# Daphnia magna APZ42_017863, 60S ribosomal protein L38

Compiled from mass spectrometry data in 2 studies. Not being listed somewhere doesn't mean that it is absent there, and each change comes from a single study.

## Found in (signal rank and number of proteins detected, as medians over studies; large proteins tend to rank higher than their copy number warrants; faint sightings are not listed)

gut  #290 of 5000 (1 study)
whole body  #580 of 4400 (1 study)
whole organism  #840 of 2300 (1 study)